Title: CATSPER2 – Cation channel sperm-associated protein 2, Homo sapiens

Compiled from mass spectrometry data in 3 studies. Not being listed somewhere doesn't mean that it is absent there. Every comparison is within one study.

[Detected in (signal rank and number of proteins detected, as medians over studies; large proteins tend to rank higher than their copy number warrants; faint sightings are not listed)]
- adipose tissue mast cells [#1800 of 3000 (1 study)]
- skin mast cells [#1900 of 2900 (1 study)]
- sperm [#3000 of 6800 (2 studies, 2800 to 3300)]